**LOC120102351, RING1 and YY1 binding protein in Rattus norvegicus**

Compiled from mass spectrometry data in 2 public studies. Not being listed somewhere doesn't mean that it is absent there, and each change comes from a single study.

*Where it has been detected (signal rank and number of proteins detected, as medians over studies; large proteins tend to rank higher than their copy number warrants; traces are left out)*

PC12 cells: no. 1800 of 3900 (1 study)
INS-1E cells: no. 4400 of 10000 (1 study)

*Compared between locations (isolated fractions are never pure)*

cytoplasm vs total lysate [Rattus norvegicus INS-1E cells]: 2.2× lower (n=3)